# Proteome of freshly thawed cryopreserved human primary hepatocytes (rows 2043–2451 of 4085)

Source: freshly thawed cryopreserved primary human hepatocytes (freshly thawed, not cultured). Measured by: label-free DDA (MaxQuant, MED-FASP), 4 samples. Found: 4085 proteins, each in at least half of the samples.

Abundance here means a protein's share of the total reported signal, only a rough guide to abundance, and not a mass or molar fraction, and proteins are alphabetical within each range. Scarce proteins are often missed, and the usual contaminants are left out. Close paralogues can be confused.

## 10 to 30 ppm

| gene name | protein id | name |
| --- | --- | --- |
| ABCA8 | O94911 | ABC-type organic anion transporter ABCA8 |
| ABCB4 | P21439 | Phosphatidylcholine translocator ABCB4 |
| ABCF3 | Q9NUQ8 | ATP-binding cassette sub-family F member 3 |
| ABHD15 | Q6UXT9 | Protein ABHD15 |
| ABHD6 | Q9BV23 | Monoacylglycerol lipase ABHD6 |
| ABRACL | Q9P1F3 | Costars family protein ABRACL |
| ACIN1 | Q9UKV3 | Apoptotic chromatin condensation inducer in the nucleus |
| ACMSD | Q8TDX5 | 2-amino-3-carboxymuconate-6-semialdehyde decarboxylase |
| ACSM1 | Q08AH1 | Acyl-coenzyme A synthetase ACSM1, mitochondrial |
| ACTR1B | P42025 | Beta-centractin |
| ACYP2 | P14621 | Acylphosphatase-2 |
| ADH7 | P40394 | All-trans-retinol dehydrogenase [NAD(+)] ADH7 |
| ADPGK | Q9BRR6 | ADP-dependent glucokinase |
| ADSS1 | Q8N142 | Adenylosuccinate synthetase isozyme 1 |
| AGFG2 | O95081 | Arf-GAP domain and FG repeat-containing protein 2 |
| AGPAT1 | Q99943 | 1-acyl-sn-glycerol-3-phosphate acyltransferase alpha |
| AHSA1 | O95433 | Activator of 90 kDa heat shock protein ATPase homolog 1 |
| AIMP1 | Q12904 | Aminoacyl tRNA synthase complex-interacting multifunctional protein 1 |
| AKT1 | P31749 | RAC-alpha serine/threonine-protein kinase |
| AKT2 | P31751 | RAC-beta serine/threonine-protein kinase |
| ALCAM | Q13740 | CD166 antigen |
| ALG11 | Q2TAA5 | GDP-Man:Man(3)GlcNAc(2)-PP-Dol alpha-1,2-mannosyltransferase |
| ALG6 | Q9Y672 | Dolichyl pyrophosphate Man9GlcNAc2 alpha-1,3-glucosyltransferase |
| AMFR | Q9UKV5 | E3 ubiquitin-protein ligase AMFR |
| ANO1 | Q5XXA6 | Anoctamin-1 |
| ANXA9 | O76027 | Annexin A9 |
| AOC3 | Q16853 | Amine oxidase [copper-containing] 3 |
| APOA2 | P02652 | Apolipoprotein A-II |
| APOL3 | O95236 | Apolipoprotein L3 |
| AQP11 | Q8NBQ7 | Aquaporin-11 |
| ARFGAP2 | Q8N6H7 | ADP-ribosylation factor GTPase-activating protein 2 |
| ARHGAP26 | Q9UNA1 | Rho GTPase-activating protein 26 |
| ARL3 | P36405 | ADP-ribosylation factor-like protein 3 |
| ARPC5L | Q9BPX5 | Actin-related protein 2/3 complex subunit 5-like protein |
| ATL2 | Q8NHH9 | Atlastin-2 |
| ATP6V1C1 | P21283 | V-type proton ATPase subunit C 1 |
| AUP1 | Q9Y679 | Lipid droplet-regulating VLDL assembly factor AUP1 |
| BANF1 | O75531 | Barrier-to-autointegration factor |
| BAX | Q07812 | Apoptosis regulator BAX |
| BAZ1B | Q9UIG0 | Tyrosine-protein kinase BAZ1B |
| BCAM | P50895 | Basal cell adhesion molecule |
| BCLAF1 | Q9NYF8 | Bcl-2-associated transcription factor 1 |
| BIN1 | O00499 | Myc box-dependent-interacting protein 1 |
| BRCC3 | P46736 | Lys-63-specific deubiquitinase BRCC36 |
| BTD | P43251 | Biotinidase |
| BTF3 | P20290 | Transcription factor BTF3 |
| BUB3 | O43684 | Mitotic checkpoint protein BUB3 |
| BZW2 | Q9Y6E2 | eIF5-mimic protein 1 |
| C1S | P09871 | Complement C1s subcomponent |
| C4A | P0C0L4 | Complement C4-A |
| C5 | P01031 | Complement C5 |
| C6orf120 | Q7Z4R8 | UPF0669 protein C6orf120 |
| C8A | P07357 | Complement component C8 alpha chain |
| C9 | P02748 | Complement component C9 |
| CAPN5 | O15484 | Calpain-5 |
| CARD19 | Q96LW7 | Caspase recruitment domain-containing protein 19 |
| CBX3 | Q13185 | Chromobox protein homolog 3 |
| CCDC51 | Q96ER9 | Mitochondrial potassium channel |
| CDH2 | P19022 | Cadherin-2 |
| CDHR5 | Q9HBB8 | Cadherin-related family member 5 |
| CDIPT | O14735 | CDP-diacylglycerol--inositol 3-phosphatidyltransferase |
| CENPV | Q7Z7K6 | Centromere protein V |
| CEP290 | O15078 | Centrosomal protein of 290 kDa |
| CEPT1 | Q9Y6K0 | Choline/ethanolaminephosphotransferase 1 |
| CES3 | Q6UWW8 | Carboxylesterase 3 |
| CHCHD6 | Q9BRQ6 | MICOS complex subunit MIC25 |
| CHMP5 | Q9NZZ3 | Charged multivesicular body protein 5 |
| CHP1 | Q99653 | Calcineurin B homologous protein 1 |
| CHPT1 | Q8WUD6 | Cholinephosphotransferase 1 |
| CIRBP | Q14011 | Cold-inducible RNA-binding protein |
| CLIP1 | P30622 | CAP-Gly domain-containing linker protein 1 |
| CNOT1 | A5YKK6 | CCR4-NOT transcription complex subunit 1 |
| CNPY3 | Q9BT09 | Protein canopy homolog 3 |
| COA6 | Q5JTJ3 | Cytochrome c oxidase assembly factor 6 homolog |
| COL1A1 | P02452 | Collagen alpha-1(I) chain |
| COMMD2 | Q86X83 | COMM domain-containing protein 2 |
| COMMD5 | Q9GZQ3 | COMM domain-containing protein 5 |
| COPS2 | P61201 | COP9 signalosome complex subunit 2 |
| COPS5 | Q92905 | COP9 signalosome complex subunit 5 |
| COPS6 | Q7L5N1 | COP9 signalosome complex subunit 6 |
| COPS7A | Q9UBW8 | COP9 signalosome complex subunit 7a |
| COQ4 | Q9Y3A0 | Ubiquinone biosynthesis protein COQ4 homolog, mitochondrial |
| COQ7 | Q99807 | NADPH-dependent 3-demethoxyubiquinone 3-hydroxylase, mitochondrial |
| CORO7/PAM16 | P57737 | Coronin-7 |
| COX15 | Q7KZN9 | Heme A synthase COX15 |
| COX7A2L | O14548 | Cytochrome c oxidase subunit 7A2-like, mitochondrial |
| CPSF7 | Q8N684 | Cleavage and polyadenylation specificity factor subunit 7 |
| CPVL | Q9H3G5 | Probable serine carboxypeptidase CPVL |
| CTNNBL1 | Q8WYA6 | Beta-catenin-like protein 1 |
| CTSF | Q9UBX1 | Cathepsin F |
| CUTC | Q9NTM9 | Copper homeostasis protein cutC homolog |
| CXADR | P78310 | Coxsackievirus and adenovirus receptor |
| CYB561D2 | O14569 | Transmembrane reductase CYB561D2 |
| CYFIP1 | Q7L576 | Cytoplasmic FMR1-interacting protein 1 |
| D2HGDH | Q8N465 | D-2-hydroxyglutarate dehydrogenase, mitochondrial |
| DCAF8 | Q5TAQ9 | DDB1- and CUL4-associated factor 8 |
| DERL2 | Q9GZP9 | Derlin-2 |
| DGLUCY | Q7Z3D6 | D-glutamate cyclase, mitochondrial |
| DHODH | Q02127 | Dihydroorotate dehydrogenase (quinone), mitochondrial |
| DLG1 | Q12959 | Disks large homolog 1 |
| DNAJC8 | O75937 | DnaJ homolog subfamily C member 8 |
| DPYSL2 | Q16555 | Dihydropyrimidinase-related protein 2 |
| DRG1 | Q9Y295 | Developmentally-regulated GTP-binding protein 1 |
| DTX3L | Q8TDB6 | E3 ubiquitin-protein ligase DTX3L |
| DUSP3 | P51452 | Dual specificity protein phosphatase 3 |
| DYNC1I2 | Q13409 | Cytoplasmic dynein 1 intermediate chain 2 |
| EARS2 | Q5JPH6 | Nondiscriminating glutamyl-tRNA synthetase EARS2, mitochondrial |
| EIF2AK2 | P19525 | Interferon-induced, double-stranded RNA-activated protein kinase |
| EIF2B1 | Q14232 | Translation initiation factor eIF2B subunit alpha |
| EIF2B3 | Q9NR50 | Translation initiation factor eIF2B subunit gamma |
| EIF2B5 | Q13144 | Translation initiation factor eIF2B subunit epsilon |
| EIF3I | Q13347 | Eukaryotic translation initiation factor 3 subunit I |
| ELMOD2 | Q8IZ81 | ELMO domain-containing protein 2 |
| ENSA | O43768 | Alpha-endosulfine |
| EPM2A | O95278 | Laforin |
| EPN1 | Q9Y6I3 | Epsin-1 |
| ERMP1 | Q7Z2K6 | Endoplasmic reticulum metallopeptidase 1 |
| EXOSC10 | Q01780 | Exosome complex component 10 |
| EXOSC4 | Q9NPD3 | Exosome complex component RRP41 |
| EXOSC6 | Q5RKV6 | Exosome complex component MTR3 |
| F11R | Q9Y624 | Junctional adhesion molecule A |
| F7 | P08709 | Coagulation factor VII |
| F9 | P00740 | Coagulation factor IX |
| FAAH | O00519 | Fatty-acid amide hydrolase 1 |
| FAM83H | Q6ZRV2 | Protein FAM83H |
| FAM98C | Q17RN3 | Protein FAM98C |
| FARP1 | Q9Y4F1 | FERM, ARHGEF and pleckstrin domain-containing protein 1 |
| FARP2 | O94887 | FERM, ARHGEF and pleckstrin domain-containing protein 2 |
| FBLL1 | A6NHQ2 | RNA 2'-O-methyltransferase FBLL1 |
| FHIP2A | Q5W0V3 | FHF complex subunit HOOK interacting protein 2A |
| FHIT | P49789 | Bis(5'-adenosyl)-triphosphatase |
| FURIN | P09958 | Furin |
| FUS | P35637 | RNA-binding protein FUS |
| GAK | O14976 | Cyclin-G-associated kinase |
| GALK2 | Q01415 | N-acetylgalactosamine kinase |
| GALNS | P34059 | N-acetylgalactosamine-6-sulfatase |
| GBF1 | Q92538 | Golgi-specific brefeldin A-resistance guanine nucleotide exchange factor 1 |
| GGCT | O75223 | Gamma-glutamylcyclotransferase |
| GHITM | Q9H3K2 | Growth hormone-inducible transmembrane protein |
| GIPC2 | Q8TF65 | PDZ domain-containing protein GIPC2 |
| GLG1 | Q92896 | Golgi apparatus protein 1 |
| GLRX5 | Q86SX6 | Glutaredoxin-related protein 5, mitochondrial |
| GMPS | P49915 | GMP synthase [glutamine-hydrolyzing] |
| GNA11 | P29992 | Guanine nucleotide-binding protein subunit alpha-11 |
| GNA13 | Q14344 | Guanine nucleotide-binding protein subunit alpha-13 |
| GNAI3 | P08754 | Guanine nucleotide-binding protein G(i) subunit alpha-3 |
| GNAQ | P50148 | Guanine nucleotide-binding protein G(q) subunit alpha |
| GNL1 | P36915 | Guanine nucleotide-binding protein-like 1 |
| GNPAT | O15228 | Dihydroxyacetone phosphate acyltransferase |
| GOLGA2 | Q08379 | Golgin subfamily A member 2 |
| GOLGA3 | Q08378 | Golgin subfamily A member 3 |
| GUF1 | Q8N442 | Translation factor GUF1, mitochondrial |
| H1-10 | Q92522 | Histone H1.10 |
| H1-5 | P16401 | Histone H1.5 |
| H2AC20/H2AC18 | Q16777 | Histone H2A type 2-C |
| HACD2 | Q6Y1H2 | Very-long-chain (3R)-3-hydroxyacyl-CoA dehydratase 2 |
| HBA1 | P69905 | Hemoglobin subunit alpha |
| HDAC1 | Q13547 | Histone deacetylase 1 |
| HECTD3 | Q5T447 | E3 ubiquitin-protein ligase HECTD3 |
| HIP1R | O75146 | Huntingtin-interacting protein 1-related protein |
| HPCAL1/HPCA | P37235 | Hippocalcin-like protein 1 |
| IER3IP1 | Q9Y5U9 | Immediate early response 3-interacting protein 1 |
| IGLC2/IGLC3/IGLC1/… | P0DOY2 | Immunoglobulin lambda constant 2 |
| IPO4 | Q8TEX9 | Importin-4 |
| IQSEC1 | Q6DN90 | IQ motif and SEC7 domain-containing protein 1 |
| IRF3 | Q14653 | Interferon regulatory factor 3 |
| IST1 | P53990 | IST1 homolog |
| ITCH | Q96J02 | E3 ubiquitin-protein ligase Itchy homolog |
| ITIH2 | P19823 | Inter-alpha-trypsin inhibitor heavy chain H2 |
| KBTBD11 | O94819 | Kelch repeat and BTB domain-containing protein 11 |
| KIAA2013 | Q8IYS2 | Uncharacterized protein KIAA2013 |
| KIF13B | Q9NQT8 | Kinesin-like protein KIF13B |
| KPNA6 | O60684 | Importin subunit alpha-7 |
| KRAS | P01116 | GTPase KRas |
| KYAT1 | Q16773 | Kynurenine--oxoglutarate transaminase 1 |
| LAD1 | O00515 | Ladinin-1 |
| LAMTOR1 | Q6IAA8 | Ragulator complex protein LAMTOR1 |
| LANCL2 | Q9NS86 | LanC-like protein 2 |
| LDAH | Q9H6V9 | Lipid droplet-associated hydrolase |
| LMNB2 | Q03252 | Lamin-B2 |
| LSM2 | Q9Y333 | U6 snRNA-associated Sm-like protein LSm2 |
| LSM7 | Q9UK45 | U6 snRNA-associated Sm-like protein LSm7 |
| LSM8 | O95777 | U6 snRNA-associated Sm-like protein LSm8 |
| LY75/CD302 | O60449 | Lymphocyte antigen 75 |
| LZIC | Q8WZA0 | Protein LZIC |
| MAP1S | Q66K74 | Microtubule-associated protein 1S |
| MAPK1 | P28482 | Mitogen-activated protein kinase 1 |
| MCAT | Q8IVS2 | Malonyl-CoA-acyl carrier protein transacylase, mitochondrial |
| MECR | Q9BV79 | Enoyl-[acyl-carrier-protein] reductase, mitochondrial |
| MLXIPL | Q9NP71 | Carbohydrate-responsive element-binding protein |
| MMP24OS | A0A0U1RRL7 | Protein MMP24OS |
| MMS19 | Q96T76 | MMS19 nucleotide excision repair protein homolog |
| MRPL46 | Q9H2W6 | Large ribosomal subunit protein mL46 |
| MRPS2 | Q9Y399 | Small ribosomal subunit protein uS2m |
| MT-CYB | P00156 | Cytochrome b |
| MT-ND2 | P03891 | NADH-ubiquinone oxidoreductase chain 2 |
| MT-ND3 | P03897 | NADH-ubiquinone oxidoreductase chain 3 |
| MTOR | P42345 | Serine/threonine-protein kinase mTOR |
| MVP | Q14764 | Major vault protein |
| MYBBP1A | Q9BQG0 | Myb-binding protein 1A |
| MYD88 | Q99836 | Myeloid differentiation primary response protein MyD88 |
| MYO6 | Q9UM54 | Unconventional myosin-VI |
| NAE1 | Q13564 | NEDD8-activating enzyme E1 regulatory subunit |
| NAGS | Q8N159 | N-acetylglutamate synthase, mitochondrial |
| NAP1L4 | Q99733 | Nucleosome assembly protein 1-like 4 |
| NASP | P49321 | Nuclear autoantigenic sperm protein |
| NAT1 | P18440 | Arylamine N-acetyltransferase 1 |
| NAT2 | P11245 | Arylamine N-acetyltransferase 2 |
| NCKAP1 | Q9Y2A7 | Nck-associated protein 1 |
| NCSTN | Q92542 | Nicastrin |
| NDUFB6 | O95139 | NADH dehydrogenase [ubiquinone] 1 beta subcomplex subunit 6 |
| NDUFS6 | O75380 | NADH dehydrogenase [ubiquinone] iron-sulfur protein 6, mitochondrial |
| NDUFV3 | P56181 | NADH dehydrogenase [ubiquinone] flavoprotein 3, mitochondrial |
| NEK9 | Q8TD19 | Serine/threonine-protein kinase Nek9 |
| NENF | Q9UMX5 | Neudesin |
| NMNAT1 | Q9HAN9 | Nicotinamide/nicotinic acid mononucleotide adenylyltransferase 1 |
| NMRAL1 | Q9HBL8 | NmrA-like family domain-containing protein 1 |
| NSUN2 | Q08J23 | RNA cytosine C(5)-methyltransferase NSUN2 |
| NUBP2 | Q9Y5Y2 | Cytosolic Fe-S cluster assembly factor NUBP2 |
| NUDT19 | A8MXV4 | Acyl-coenzyme A diphosphatase NUDT19 |
| NUMA1 | Q14980 | Nuclear mitotic apparatus protein 1 |
| NUP160 | Q12769 | Nuclear pore complex protein Nup160 |
| NUP205 | Q92621 | Nuclear pore complex protein Nup205 |
| NUP85 | Q9BW27 | Nuclear pore complex protein Nup85 |
| OGFR | Q9NZT2 | Opioid growth factor receptor |
| OPA3 | Q9H6K4 | Optic atrophy 3 protein |
| ORMDL3 | Q8N138 | ORM1-like protein 3 |
| OSBPL6 | Q9BZF3 | Oxysterol-binding protein-related protein 6 |
| OTULIN | Q96BN8 | Ubiquitin thioesterase otulin |
| OVCA2 | Q8WZ82 | Esterase OVCA2 |
| PALM2AKAP2 | Q9Y2D5 | PALM2-AKAP2 fusion protein |
| PANK4 | Q9NVE7 | 4'-phosphopantetheine phosphatase |
| PBDC1 | Q9BVG4 | Protein PBDC1 |
| PCGF6 | Q9BYE7 | Polycomb group RING finger protein 6 |
| PDHX | O00330 | Pyruvate dehydrogenase protein X component, mitochondrial |
| PGLYRP2 | Q96PD5 | N-acetylmuramoyl-L-alanine amidase |
| PGPEP1 | Q9NXJ5 | Pyroglutamyl-peptidase 1 |
| PI4KA | P42356 | Phosphatidylinositol 4-kinase alpha |
| PITHD1 | Q9GZP4 | PITH domain-containing protein 1 |
| PITPNA | Q00169 | Phosphatidylinositol transfer protein alpha isoform |
| PLA2G12B | Q9BX93 | Group XIIB secretory phospholipase A2-like protein |
| PLEKHA6 | Q9Y2H5 | Pleckstrin homology domain-containing family A member 6 |
| PLGRKT | Q9HBL7 | Plasminogen receptor (KT) |
| PLIN2 | Q99541 | Perilipin-2 |
| PLIN3 | O60664 | Perilipin-3 |
| PLOD3 | O60568 | Multifunctional procollagen lysine hydroxylase and glycosyltransferase LH3 |
| PLSCR4 | Q9NRQ2 | Phospholipid scramblase 4 |
| PLXNB2 | O15031 | Plexin-B2 |
| POLR2H | P52434 | DNA-directed RNA polymerases I, II, and III subunit RPABC3 |
| PPP5C | P53041 | Serine/threonine-protein phosphatase 5 |
| PRMT1 | Q99873 | Protein arginine N-methyltransferase 1 |
| PRPS2 | P11908 | Ribose-phosphate pyrophosphokinase 2 |
| PSMD9 | O00233 | 26S proteasome non-ATPase regulatory subunit 9 |
| PTCD3 | Q96EY7 | Small ribosomal subunit protein mS39 |
| PTGFRN | Q9P2B2 | Prostaglandin F2 receptor negative regulator |
| PTPN11 | Q06124 | Tyrosine-protein phosphatase non-receptor type 11 |
| PVR | P15151 | Poliovirus receptor |
| PZP | P20742 | Pregnancy zone protein |
| QPCTL | Q9NXS2 | Glutaminyl-peptide cyclotransferase-like protein |
| RAB13 | P51153 | Ras-related protein Rab-13 |
| RAB1B | Q9H0U4 | Ras-related protein Rab-1B |
| RAB27A | P51159 | Ras-related protein Rab-27A |
| RAB3GAP2 | Q9H2M9 | Rab3 GTPase-activating protein non-catalytic subunit |
| RAB5A | P20339 | Ras-related protein Rab-5A |
| RAB5B | P61020 | Ras-related protein Rab-5B |
| RALB | P11234 | Ras-related protein Ral-B |
| RBBP4 | Q09028 | Histone-binding protein RBBP4 |
| RDH5 | Q92781 | Retinol dehydrogenase 5 |
| RECQL | P46063 | ATP-dependent DNA helicase Q1 |
| RHOT1 | Q8IXI2 | Mitochondrial Rho GTPase 1 |
| ROCK2 | O75116 | Rho-associated protein kinase 2 |
| RPA1 | P27694 | Replication protein A 70 kDa DNA-binding subunit |
| RPA2 | P15927 | Replication protein A 32 kDa subunit |
| RPS29 | P62273 | Small ribosomal subunit protein uS14 |
| RSU1 | Q15404 | Ras suppressor protein 1 |
| RTKN2 | Q8IZC4 | Rhotekin-2 |
| RUSF1 | Q96GQ5 | RUS family member 1 |
| S100A13 | Q99584 | Protein S100-A13 |
| SAP18 | O00422 | Histone deacetylase complex subunit SAP18 |
| SARS2 | Q9NP81 | Serine--tRNA ligase, mitochondrial |
| SCD | O00767 | Stearoyl-CoA desaturase |
| SDF2L1 | Q9HCN8 | Stromal cell-derived factor 2-like protein 1 |
| SEC14L3 | Q9UDX4 | SEC14-like protein 3 |
| SELENOF | O60613 | Selenoprotein F |
| SEPHS1 | P49903 | Selenide, water dikinase 1 |
| SERPINA4 | P29622 | Kallistatin |
| SERPINF2 | P08697 | Alpha-2-antiplasmin |
| SFXN3 | Q9BWM7 | Sideroflexin-3 |
| SLC13A5 | Q86YT5 | Na(+)/citrate cotransporter |
| SLC16A1 | P53985 | Monocarboxylate transporter 1 |
| SLC22A9 | Q8IVM8 | Organic anion transporter 7 |
| SLC30A1 | Q9Y6M5 | Proton-coupled zinc antiporter SLC30A1 |
| SLC30A7 | Q8NEW0 | Zinc transporter 7 |
| SLC35A3 | Q9Y2D2 | UDP-N-acetylglucosamine transporter |
| SLC38A4 | Q969I6 | Sodium-coupled neutral amino acid transporter 4 |
| SLC67A1 | Q96BI1 | Solute carrier family 67 member A1 |
| SMAP | O00193 | Small acidic protein |
| SMIM20 | Q8N5G0 | Small integral membrane protein 20 |
| SMS | P52788 | Spermine synthase |
| SMU1 | Q2TAY7 | WD40 repeat-containing protein SMU1 |
| SNRPA1 | P09661 | U2 small nuclear ribonucleoprotein A' |
| SNRPE | P62304 | Small nuclear ribonucleoprotein E |
| SNRPGP15 | A8MWD9 | Putative small nuclear ribonucleoprotein G-like protein 15 |
| SNX1 | Q13596 | Sorting nexin-1 |
| SNX6 | Q9UNH7 | Sorting nexin-6 |
| SNX9 | Q9Y5X1 | Sorting nexin-9 |
| SOWAHC | Q53LP3 | Ankyrin repeat domain-containing protein SOWAHC |
| SQLE | Q14534 | Squalene monooxygenase |
| SRSF5 | Q13243 | Serine/arginine-rich splicing factor 5 |
| SSRP1 | Q08945 | FACT complex subunit SSRP1 |
| STARD5 | Q9NSY2 | StAR-related lipid transfer protein 5 |
| STAT6 | P42226 | Signal transducer and activator of transcription 6 |
| SUN2 | Q9UH99 | SUN domain-containing protein 2 |
| SYNE2 | Q8WXH0 | Nesprin-2 |
| SYNGR2 | O43760 | Synaptogyrin-2 |
| SYPL1 | Q16563 | Synaptophysin-like protein 1 |
| SYVN1 | Q86TM6 | E3 ubiquitin-protein ligase synoviolin |
| TAPBP | O15533 | Tapasin |
| TAPT1 | Q6NXT6 | Transmembrane anterior posterior transformation protein 1 homolog |
| TBC1D15 | Q8TC07 | TBC1 domain family member 15 |
| TEX264 | Q9Y6I9 | Testis-expressed protein 264 |
| TFRC | P02786 | Transferrin receptor protein 1 |
| TGOLN2 | O43493 | Trans-Golgi network integral membrane protein 2 |
| THNSL2 | Q86YJ6 | Threonine synthase-like 2 |
| TIMM8B | Q9Y5J9 | Mitochondrial import inner membrane translocase subunit Tim8 B |
| TIMMDC1 | Q9NPL8 | Complex I assembly factor TIMMDC1, mitochondrial |
| TLN2 | Q9Y4G6 | Talin-2 |
| TM9SF4 | Q92544 | Transmembrane 9 superfamily member 4 |
| TMED1 | Q13445 | Transmembrane emp24 domain-containing protein 1 |
| TMEM11 | P17152 | Transmembrane protein 11, mitochondrial |
| TMEM176B | Q3YBM2 | Transmembrane protein 176B |
| TMEM41B | Q5BJD5 | Transmembrane protein 41B |
| TMEM43 | Q9BTV4 | Transmembrane protein 43 |
| TMX2 | Q9Y320 | Thioredoxin-related transmembrane protein 2 |
| TNFAIP8L1 | Q8WVP5 | Tumor necrosis factor alpha-induced protein 8-like protein 1 |
| TNS1 | Q9HBL0 | Tensin-1 |
| TOMM5 | Q8N4H5 | Mitochondrial import receptor subunit TOM5 homolog |
| TOR1A | O14656 | Torsin-1A |
| TRAF4 | Q9BUZ4 | TNF receptor-associated factor 4 |
| TRIM4 | Q9C037 | E3 ubiquitin-protein ligase TRIM4 |
| TSPAN8 | P19075 | Tetraspanin-8 |
| TTPAL | Q9BTX7 | Alpha-tocopherol transfer protein-like |
| UBA6 | A0AVT1 | Ubiquitin-like modifier-activating enzyme 6 |
| UBA7 | P41226 | Ubiquitin-like modifier-activating enzyme 7 |
| UBE2I | P63279 | SUMO-conjugating enzyme UBC9 |
| UBE2K | P61086 | Ubiquitin-conjugating enzyme E2 K |
| UBE2M | P61081 | NEDD8-conjugating enzyme Ubc12 |
| UBE2V2 | Q15819 | Ubiquitin-conjugating enzyme E2 variant 2 |
| UBE4A | Q14139 | Ubiquitin conjugation factor E4 A |
| UBXN1 | Q04323 | UBX domain-containing protein 1 |
| UFC1 | Q9Y3C8 | Ubiquitin-fold modifier-conjugating enzyme 1 |
| USP15 | Q9Y4E8 | Ubiquitin carboxyl-terminal hydrolase 15 |
| USP24 | Q9UPU5 | Ubiquitin carboxyl-terminal hydrolase 24 |
| USP31 | Q70CQ4 | Ubiquitin carboxyl-terminal hydrolase 31 |
| USP47 | Q96K76 | Ubiquitin carboxyl-terminal hydrolase 47 |
| USP7 | Q93009 | Ubiquitin carboxyl-terminal hydrolase 7 |
| VASN | Q6EMK4 | Vasorin |
| VPS26C | O14972 | Vacuolar protein sorting-associated protein 26C |
| VPS36 | Q86VN1 | Vacuolar protein-sorting-associated protein 36 |
| WDR46 | O15213 | WD repeat-containing protein 46 |
| WDR77 | Q9BQA1 | Methylosome protein WDR77 |
| XPNPEP1 | Q9NQW7 | Xaa-Pro aminopeptidase 1 |
| XPOT | O43592 | Exportin-T |
| XRN2 | Q9H0D6 | 5'-3' exoribonuclease 2 |
| YARS2 | Q9Y2Z4 | Tyrosine--tRNA ligase, mitochondrial |
| ZYX | Q15942 | Zyxin |

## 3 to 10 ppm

| gene | accession | description |
| --- | --- | --- |
| AHSG | P02765 | Alpha-2-HS-glycoprotein |
| ARPC1B | O15143 | Actin-related protein 2/3 complex subunit 1B |
| C8G | P07360 | Complement component C8 gamma chain |
| CEP164 | Q9UPV0 | Centrosomal protein of 164 kDa |
| CIAO2B | Q9Y3D0 | Cytosolic iron-sulfur assembly component 2B |
| CUL1 | Q13616 | Cullin-1 |
| CUL4B | Q13620 | Cullin-4B |
| DDX21 | Q9NR30 | Nucleolar RNA helicase 2 |
| DHX30 | Q7L2E3 | ATP-dependent RNA helicase DHX30 |
| FOCAD | Q5VW36 | Focadhesin |
| GALNT2 | Q10471 | Polypeptide N-acetylgalactosaminyltransferase 2 |
| GLTPD2 | A6NH11 | Glycolipid transfer protein domain-containing protein 2 |
| GOLIM4 | O00461 | Golgi integral membrane protein 4 |
| H1-4/H1-3 | P10412 | Histone H1.4 |
| HS1BP3 | Q53T59 | HCLS1-binding protein 3 |
| IFT25 | Q9Y547 | Intraflagellar transport protein 25 homolog |
| LENG9 | Q96B70 | Leukocyte receptor cluster member 9 |
| LMF1 | Q96S06 | Lipase maturation factor 1 |
| MBLAC2 | Q68D91 | Acyl-coenzyme A thioesterase MBLAC2 |
| MGAT4B | Q9UQ53 | Alpha-1,3-mannosyl-glycoprotein 4-beta-N-acetylglucosaminyltransferase B |
| MOCOS | Q96EN8 | Molybdenum cofactor sulfurase |
| MRPL44 | Q9H9J2 | Large ribosomal subunit protein mL44 |
| MT1H | P80294 | Metallothionein-1H |
| MYO1D | O94832 | Unconventional myosin-Id |
| NHLRC2 | Q8NBF2 | NHL repeat-containing protein 2 |
| NUP133 | Q8WUM0 | Nuclear pore complex protein Nup133 |
| OAS1 | P00973 | 2'-5'-oligoadenylate synthase 1 |
| OGFOD2 | Q6N063 | 2-oxoglutarate and iron-dependent oxygenase domain-containing protein 2 |
| PCYT1A/PCYT1B | P49585 | Choline-phosphate cytidylyltransferase A |
| PPM1F | P49593 | Protein phosphatase 1F |
| RAB32 | Q13637 | Ras-related protein Rab-32 |
| RMND1 | Q9NWS8 | Required for meiotic nuclear division protein 1 homolog |
| RXRA | P19793 | Retinoic acid receptor RXR-alpha |
| SDS | P20132 | L-serine dehydratase/L-threonine deaminase |
| SIAE | Q9HAT2 | Sialate O-acetylesterase |
| SORBS3 | O60504 | Vinexin |
| TJP3 | O95049 | Tight junction protein ZO-3 |
| TMEM63A | O94886 | Mechanosensitive cation channel TMEM63A |
| TOP2B | Q02880 | DNA topoisomerase 2-beta |
| UGT3A1 | Q6NUS8 | UDP-glucuronosyltransferase 3A1 |
| VNN1 | O95497 | Pantetheinase |
| WASHC5 | Q12768 | WASH complex subunit 5 |
| WBP11 | Q9Y2W2 | WW domain-binding protein 11 |